Pseudomonas putida serA D-3-phosphoglycerate dehydrogenase

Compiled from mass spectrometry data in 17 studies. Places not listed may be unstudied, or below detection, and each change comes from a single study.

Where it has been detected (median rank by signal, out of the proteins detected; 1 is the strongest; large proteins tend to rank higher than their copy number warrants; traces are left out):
cultured cells  #110 of 2000 (16 studies, middle half 87 to 140)

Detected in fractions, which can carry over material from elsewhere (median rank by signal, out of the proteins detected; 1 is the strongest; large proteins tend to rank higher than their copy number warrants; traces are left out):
cultured cells, membranes  #46 of 2400 (1 study)

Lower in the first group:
evolved strain LSM1 vs parental strain JE3692, both in glucose minimal medium — cells of engineered Pseudomonas putida KT2440 strains — 1.6-fold (n=4)
evolved strain LSM1 vs parental strain JE3692, both in high sugar mixture medium — cells of engineered Pseudomonas putida KT2440 strains — 1.7-fold (n=4)